**SUMO-activating enzyme subunit 1 (5563654), Aedes aegypti**

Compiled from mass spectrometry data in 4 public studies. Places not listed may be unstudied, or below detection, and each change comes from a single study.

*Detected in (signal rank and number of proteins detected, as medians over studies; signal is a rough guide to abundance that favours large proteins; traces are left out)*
* embryo (Aedes aegypti with Wolbachia pipientis) — no. 380 of 1000 (1 study)
* Aag-2 cells — no. 450 of 1400 (1 study)
* Aag-2 cells (Aedes aegypti with Chikungunya virus) — no. 470 of 1300 (1 study)
* larva — no. 440 of 860 (1 study)
* testis (Aedes aegypti with Wolbachia pipientis) — no. 900 of 2400 (1 study)
* midgut — no. 1500 of 2900 (1 study)